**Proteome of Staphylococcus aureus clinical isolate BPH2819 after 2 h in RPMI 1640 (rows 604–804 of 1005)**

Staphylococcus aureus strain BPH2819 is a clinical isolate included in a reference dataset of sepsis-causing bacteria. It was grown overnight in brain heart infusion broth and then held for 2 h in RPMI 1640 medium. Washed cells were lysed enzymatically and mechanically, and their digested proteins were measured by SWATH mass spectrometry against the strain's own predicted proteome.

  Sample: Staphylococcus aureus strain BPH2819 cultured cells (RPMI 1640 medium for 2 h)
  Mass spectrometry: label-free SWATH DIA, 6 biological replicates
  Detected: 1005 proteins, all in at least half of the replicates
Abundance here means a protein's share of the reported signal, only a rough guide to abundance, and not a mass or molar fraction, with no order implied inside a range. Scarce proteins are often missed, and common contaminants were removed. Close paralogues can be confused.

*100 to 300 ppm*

| Gene | Protein id | Description |
| --- | --- | --- |
| agrA | Q5HEG2 | Accessory gene regulator A |
| camS | A0A0H2WXJ1 | CamS family sex pheromone protein |
| clfB | Q5HCR7 | Clumping factor B |
| cscA | A0A0H2WWU4 | glycoside hydrolase family 32 protein |
| dagK | Q5HEM4 | Diacylglycerol kinase |
| dnaA | Q5HJZ5 | Chromosomal replication initiator protein DnaA |
| dnaI | A0A0H2WWZ0 | primosomal protein DnaI |
| fmt | Q5HGL6 | Methionyl-tRNA formyltransferase |
| galM | A0A0H2WXU4 | galactose mutarotase |
| hemE | Q5HEU2 | Uroporphyrinogen decarboxylase |
| ipdC | A0A0H2WXK1 | alpha-keto acid decarboxylase family protein |
| katA | Q5HG86 | Catalase |
| lacE | Q5HE15 | PTS system lactose-specific EIICB component |
| metE | Q5HIT8 | 5-methyltetrahydropteroyltriglutamate--homocysteine methyltransferase |
| murF | A0A0H2WWP1 | UDP-N-acetylmuramoyl-tripeptide--D-alanyl-D-alanine ligase |
| mvk | A0A0H2WY36 | mevalonate kinase |
| nadK | Q5HH78 | NAD kinase |
| narJ | A0A0H2WXY6 | nitrate reductase molybdenum cofactor assembly chaperone |
| nusB | Q5HFP7 | Transcription antitermination protein NusB |
| pepT | Q5HHS7 | Peptidase T |
| queC | Q5HHV8 | 7-cyano-7-deazaguanine synthase |
| rbfA | Q5HGG1 | Ribosome-binding factor A |
| rpsO | Q5HGF8 | Small ribosomal subunit protein uS15 |
| SACOL0157 | A0A0H2WYG8 | DUF4242 domain-containing protein |
| SACOL0178 | Q5HJI0 | PTS system MurNAc-GlcNAc-specific EIIBC component |
| SACOL0506 | A0A0H2WXY2 | methionine ABC transporter substrate-binding protein |
| SACOL0612 | A0A0H2WYZ1 | glycosyltransferase |
| SACOL0777 | A0A0H2WY88 | biotin-dependent carboxyltransferase family protein |
| SACOL0812 | Q5HHS1 | DegV domain-containing protein SACOL0812 |
| SACOL0932 | A0A0H2WYY9 | D-glycerate dehydrogenase |
| SACOL1028 | Q5HH63 | Serine protease HtrA-like |
| SACOL1035 | A0A0H2WVS0 | DUF2187 domain-containing protein |
| SACOL1164 | A0A0H2WWX5 | fibrinogen-binding protein |
| SACOL1297 | A0A0H2WZB6 | insulinase family protein |
| SACOL1553 | A0A0H2WW45 | glyoxalase |
| SACOL1628 | A0A0H2WZV9 | PhoH family protein |
| SACOL1761 | A0A0H2WYX8 | class I SAM-dependent methyltransferase |
| SACOL1814 | A0A0H2WZ39 | alpha/beta hydrolase |
| SACOL1895 | A0A0H2WWP2 | YtxH domain-containing protein |
| SACOL2006 | Q5HEH9 | Uncharacterized leukocidin-like protein 2 |
| SACOL2133 | A0A0H2WZ58 | EVE domain-containing protein |
| SACOL2278 | A0A0H2WZA1 | acyl-CoA dehydrogenase |
| SACOL2436 | A0A0H2X0F4 | membrane protein |
| SACOL2574 | A0A0H2WZG0 | D-lactate dehydrogenase |
| thyA | Q5HFZ6 | Thymidylate synthase |
| vraS | Q5HEN9 | Sensor protein VraS |

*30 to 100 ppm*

| Gene | Accession | Protein name |
| --- | --- | --- |
| abcA | A0A0H2WYM9 | ABC transporter ATP-binding protein |
| alr1 | Q5HED1 | Alanine racemase 1 |
| aroA | Q5HFV9 | 3-phosphoshikimate 1-carboxyvinyltransferase |
| cbf1 | A0A0H2WWE9 | 3'-5' exoribonuclease YhaM |
| cls1 | Q5HGA3 | Cardiolipin synthase 1 |
| coaD | Q5HGV9 | Phosphopantetheine adenylyltransferase |
| copA | Q5HCZ3 | Copper-exporting P-type ATPase |
| cpfC | Q5HEU3 | Coproporphyrin III ferrochelatase |
| cvfC | Q5HFZ4 | Conserved virulence factor C |
| cysE | Q5HIE6 | Serine acetyltransferase |
| dacA | A0A0H2X088 | TIGR00159 family protein |
| dapH | Q5HG23 | 2,3,4,5-tetrahydropyridine-2,6-dicarboxylate N-acetyltransferase |
| dnaB | A0A0H2WY00 | replicative DNA helicase |
| dnaJ | Q5HFI1 | Chaperone protein DnaJ |
| dnaX | A0A0H2WY85 | DNA polymerase III subunit gamma/tau |
| dtd | Q5HFD0 | D-aminoacyl-tRNA deacylase |
| gatC | Q5HEM1 | Aspartyl/glutamyl-tRNA(Asn/Gln) amidotransferase subunit C |
| gltB | A0A0H2WYH4 | Glutamate synthase, large subunit |
| hemC | Q5HFA2 | Porphobilinogen deaminase |
| hemG | A0A0H2WWN8 | protoporphyrinogen oxidase |
| hutG | Q5HDM3 | Formimidoylglutamase |
| icaR | Q5HCN2 | Biofilm operon icaADBC HTH-type negative transcriptional regulator IcaR |
| lpdA | A0A0H2WWG1 | dihydrolipoyl dehydrogenase |
| lytH | Q5HFD1 | Probable cell wall amidase LytH |
| malA | A0A0H2WWF4 | alpha-glucosidase |
| menD | Q5HH40 | 2-succinyl-5-enolpyruvyl-6-hydroxy-3-cyclohexene-1-carboxylate synthase |
| mreC | A0A0H2WW86 | rod shape-determining protein MreC |
| mutS | Q5HGD6 | DNA mismatch repair protein MutS |
| mvaD | A0A0H2WY18 | diphosphomevalonate decarboxylase |
| nnrD | A0A0H2WXB2 | NAD(P)H-hydrate dehydratase |
| nos | Q5HEK7 | Nitric oxide synthase oxygenase |
| nreB | Q5HDG4 | Oxygen sensor histidine kinase NreB |
| odhB | Q5HG07 | Dihydrolipoyllysine-residue succinyltransferase component of 2-oxoglutarate dehydrogenase complex |
| oppF | A0A0H2WVM2 | ATP-binding cassette domain-containing protein |
| opuD1 | A0A0H2WVY2 | BCCT family transporter |
| pbp1 | A0A0H2WVW5 | penicillin-binding protein |
| pepA2 | A0A0H2X012 | M42 family peptidase |
| pflA | Q5HJF3 | Pyruvate formate-lyase-activating enzyme |
| polC | Q5HGG7 | DNA polymerase III PolC-type |
| prfB | Q5HHR5 | Peptide chain release factor 2 |
| prfC | O86490 | Peptide chain release factor 3 |
| pth | Q5HIH3 | Peptidyl-tRNA hydrolase |
| queE | A0A0H2WYT6 | 7-carboxy-7-deazaguanine synthase QueE |
| queF | Q5HHU4 | NADPH-dependent 7-cyano-7-deazaguanine reductase |
| relA2 | A0A0H2WXA7 | bifunctional (p)ppGpp synthetase/guanosine-3',5'-bis(diphosphate) 3'-pyrophosphohydrolase |
| ribF | A0A0H2WYS6 | riboflavin biosynthesis protein RibF |
| rlmH | P0C949 | Ribosomal RNA large subunit methyltransferase H |
| rlmN | Q5HGL4 | Probable dual-specificity RNA methyltransferase RlmN |
| rpmJ | Q5HDY1 | Large ribosomal subunit protein bL36 |
| rsmA | Q5HII3 | Ribosomal RNA small subunit methyltransferase A |
| SACOL0043 | A0A0H2WZP5 | Cassette chromosome helicase-like protein |
| SACOL0064 | A0A0H2WZR2 | persulfide dioxygenase-sulfurtransferase CstB |
| SACOL0135 | A0A0H2WYF0 | bifunctional acetaldehyde-CoA/alcohol dehydrogenase |
| SACOL0156 | A0A0H2WXS5 | Uncharacterized protein |
| SACOL0238 | A0A0H2X0X1 | CDP-glycerol glycerophosphotransferase family protein |
| SACOL0259 | A0A0H2X1B5 | Uncharacterized protein |
| SACOL0399 | A0A0H2X137 | aldehyde reductase |
| SACOL0445 | A0A0H2X0G9 | XRE family transcriptional regulator |
| SACOL0467 | A0A0H2WXV3 | SDR family oxidoreductase |
| SACOL0508 | A0A0H2WXV6 | Uncharacterized protein |
| SACOL0534 | A0A0H2WXX8 | TatD family deoxyribonuclease |
| SACOL0587 | A0A0H2WXZ9 | class I SAM-dependent methyltransferase |
| SACOL0602 | A0A0H2WYY6 | HAD family hydrolase |
| SACOL0603 | A0A0H2WY24 | deoxynucleoside kinase |
| SACOL0611 | A0A0H2WYC1 | glycosyltransferase |
| SACOL0618 | A0A0H2WYK9 | 6-phospho-3-hexuloisomerase |
| SACOL0619 | A0A0H2WYC6 | HAD family hydrolase |
| SACOL0655 | A0A0H2WWH8 | aldo/keto reductase |
| SACOL0668 | A0A0H2WWI6 | alpha/beta hydrolase |
| SACOL0669 | A0A0H2WVC0 | Uncharacterized protein |
| SACOL0704 | A0A0H2WY31 | ABC transporter ATP-binding protein |
| SACOL0731 | A0A0H2WYQ5 | LysR family transcriptional regulator |
| SACOL0771 | A0A0H2WYK1 | 6-carboxytetrahydropterin synthase QueD |
| SACOL0779 | A0A0H2WYU2 | ABC transporter ATP-binding protein |
| SACOL0805 | A0A0H2WYD0 | glycerate kinase |
| SACOL0830 | Q5HHQ3 | Nucleotide-binding protein SACOL0830 |
| SACOL0831 | A0A0H2WWK1 | YvcK family protein |
| SACOL0917 | A0A0H2WYX7 | SUF system NifU family Fe-S cluster assembly protein |
| SACOL0939 | A0A0H2WYZ3 | NifU family protein |
| SACOL0962 | A0A0H2WZ04 | glycerophosphodiester phosphodiesterase |
| SACOL1089 | A0A0H2WZI6 | class I SAM-dependent rRNA methyltransferase |
| SACOL1090 | A0A0H2WYL6 | DUF697 domain-containing protein |
| SACOL1096 | A0A0H2WZJ1 | TrkA family potassium uptake protein |
| SACOL1101 | A0A0H2WYJ9 | cell-wall-binding lipoprotein |
| SACOL1112 | A0A0H2WYK3 | DUF4064 domain-containing protein |
| SACOL1120 | A0A0H2WZ66 | Uncharacterized protein |
| SACOL1130 | A0A0H2WZL0 | glycerophosphodiester phosphodiesterase |
| SACOL1153 | A0A0H2WZ05 | DNA polymerase/3'-5' exonuclease PolX |
| SACOL1162 | Q5HGT2 | dITP/XTP pyrophosphatase |
| SACOL1172 | A0A0H2WVT0 | Uncharacterized protein |
| SACOL1183 | A0A0H2WWY8 | YfcC family protein |
| SACOL1189 | Q5HGQ5 | Uncharacterized N-acetyltransferase SACOL1189 |
| SACOL1310 | A0A0H2WZC6 | Thiamine-binding protein domain-containing protein |
| SACOL1322 | A0A0H2WZD0 | alpha/beta hydrolase |
| SACOL1376 | Q5HG78 | UPF0291 protein SACOL1376 |
| SACOL1387 | Q5HG67 | Uncharacterized protein SACOL1387 |
| SACOL1419 | A0A0H2WZD4 | oligoendopeptidase F |
| SACOL1445 | Q5HG10 | Uncharacterized protein SACOL1445 |
| SACOL1480 | A0A0H2WW14 | Dynamin N-terminal domain-containing protein |
| SACOL1498 | A0A0H2WWR3 | N-acetyl-alpha-D-glucosaminyl L-malate synthase BshA |
| SACOL1512 | A0A0H2WW18 | heptaprenyl pyrophosphate synthase subunit A |
| SACOL1542 | A0A0H2WWT5 | NUDIX hydrolase |
| SACOL1543 | A0A0H2WWF0 | aldo/keto reductase |
| SACOL1602 | A0A0H2WYX0 | metal-dependent hydrolase |
| SACOL1603 | A0A0H2WYU4 | MTH1187 family thiamine-binding protein |
| SACOL1613 | A0A0H2WZ77 | metal ABC transporter ATP-binding protein |
| SACOL1633 | A0A0H2WZH2 | tRNA (N(6)-L-threonylcarbamoyladenosine(37)-C(2))-methylthiotransferase MtaB |
| SACOL1670 | Q5HFE7 | UPF0473 protein SACOL1670 |
| SACOL1671 | Q5HFE6 | Putative pre-16S rRNA nuclease |
| SACOL1677 | A0A0H2WWH6 | cysteine desulfurase |
| SACOL1679 | A0A0H2WW75 | Uncharacterized protein |
| SACOL1682 | A0A0H2WWX3 | replication-associated recombination protein A |
| SACOL1743 | A0A0H2WWA5 | amino acid permease |
| SACOL1751 | A0A0H2WX00 | pApA hydrolase |
| SACOL1793 | Q5HF31 | UPF0354 protein SACOL1793 |
| SACOL1807 | A0A0H2WZ09 | rhodanese-like domain-containing protein |
| SACOL1825 | A0A0H2WZN1 | autolysin |
| SACOL1907 | A0A0H2WWF6 | RluA family pseudouridine synthase |
| SACOL1920 | A0A0H2WX50 | 2-hydroxyacid dehydrogenase |
| SACOL2010 | A0A0H2WWK3 | iron-hydroxamate ABC transporter substrate-binding protein |
| SACOL2103 | A0A0H2WZR1 | UDP-N-acetylglucosamine 2-epimerase (non-hydrolyzing) |
| SACOL2121 | A0A0H2WZH7 | GNAT family N-acetyltransferase |
| SACOL2123 | A0A0H2X064 | DUF2750 domain-containing protein |
| SACOL2132 | A0A0H2WZ88 | thiol-disulfide oxidoreductase DCC family protein |
| SACOL2152 | A0A0H2WZJ9 | YbbR-like domain-containing protein |
| SACOL2174 | A0A0H2WZL2 | DUF2273 domain-containing protein |
| SACOL2177 | Q5HE19 | Zinc-type alcohol dehydrogenase-like protein SACOL2177 |
| SACOL2288 | A0A0H2WZM8 | YokE-like PH domain-containing protein |
| SACOL2302 | A0A0H2X0E6 | transcriptional regulator |
| SACOL2396 | A0A0H2WXL2 | uroporphyrinogen-III C-methyltransferase, partial |
| SACOL2410 | A0A0H2WWZ6 | amino acid ABC transporter ATP-binding protein |
| SACOL2456 | A0A0H2WZG5 | YdhG-like domain-containing protein |
| SACOL2469 | A0A0H2X016 | FMN-binding glutamate synthase family protein |
| SACOL2500 | A0A0H2WY54 | (deoxy)nucleoside triphosphate pyrophosphohydrolase |
| SACOL2560 | A0A0H2WXB0 | hydroxymethylglutaryl-CoA reductase, degradative |
| SACOL2605 | A0A0H2X0Q1 | fructosamine kinase family protein |
| SACOL2616 | A0A0H2WZH9 | oxidoreductase |
| SACOL2665 | A0A0H2X003 | YhgE/Pip domain-containing protein |
| SACOL2718 | A0A0H2WXX4 | anion permease |
| saeR | Q5HHW4 | Response regulator SaeR |
| saeS | Q5HHW5 | Histidine protein kinase SaeS |
| sarZ | Q5HDG9 | HTH-type transcriptional regulator SarZ |
| sbcC | Q5HG72 | Nuclease SbcCD subunit C |
| sdaAB | A0A0H2WXH4 | L-serine ammonia-lyase, iron-sulfur-dependent, subunit beta |
| sirR | A0A0H2WY23 | metal-dependent transcriptional regulator |
| smc | A0A0H2WZN8 | chromosome segregation protein SMC |
| spx | Q5HH87 | Global transcriptional regulator Spx |
| srrB | Q5HFT1 | Sensor protein SrrB |
| tagH | Q5HI31 | Teichoic acids export ATP-binding protein TagH |
| tarI2 | Q5HJC5 | Ribitol-5-phosphate cytidylyltransferase 2 |
| tenA | Q5HEA5 | Aminopyrimidine aminohydrolase |
| tmk | Q5HIJ5 | Thymidylate kinase |
| truB | Q5HGG0 | tRNA pseudouridine synthase B |
| uppS | Q5HGH1 | Isoprenyl transferase |
| uraA | A0A0H2WYQ3 | uracil permease |